## Sus scrofa H2BC4 (Histone H2A/H2B/H3 domain-containing protein)

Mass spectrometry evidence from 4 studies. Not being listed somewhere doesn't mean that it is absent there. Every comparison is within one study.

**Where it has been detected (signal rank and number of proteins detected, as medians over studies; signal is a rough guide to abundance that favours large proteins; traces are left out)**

* pancreas | rank 2400 of 6500 (2 studies, 1200 to 3700)
* anterior pituitary cells | rank 3100 of 6400 (1 study)
* pancreatic ductal organoids | rank 4400 of 8300 (1 study)